# NXPE3 – NXPE family member 3 in Homo sapiens

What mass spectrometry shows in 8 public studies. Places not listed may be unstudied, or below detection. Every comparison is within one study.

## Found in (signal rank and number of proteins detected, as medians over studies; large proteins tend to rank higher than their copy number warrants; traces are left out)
A549 cells (Homo sapiens with Influenza A virus) | rank 5800 of 8600 (1 study)

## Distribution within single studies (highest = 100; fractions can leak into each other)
BT-549 cells 100, LCC2 cells 85, HCC1569 cells 67, HCC70 cells 57, down to MCF7 cells 32
HCC1143 cells 100, BT-20 cells 55, MDA-MB-157 cells 51, HCC38 cells 49, down to T47D cells 26

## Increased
migrasomes purified from human 786-O renal carcinoma cells | ITM2B knockdown vs control | 1.7-fold (n=3)
human HT-1080 fibrosarcoma cells | RSL3 vs vehicle (DMSO) | 1.7-fold (n=3)
human LNCaP cells | compound T (48 h) vs DMSO | 2.1-fold (n=3)
early-stage non-small cell lung cancer tumours | large cell neuroendocrine carcinoma vs adenocarcinoma | 1.3-fold (n=10)
human SH-SY5Y neuroblastoma cells | differentiation for 10 days vs undifferentiated, wild type | 1.8-fold (n=3)

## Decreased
embryoid bodies differentiated from human H9 embryonic stem cells vs human H9 embryonic stem cells | embryoid body differentiation vs undifferentiated stem cells | 1.5-fold (n=3)
embryoid bodies differentiated from human HS980 embryonic stem cells vs human HS980 embryonic stem cells | embryoid body differentiation vs undifferentiated stem cells | 1.3-fold (n=3)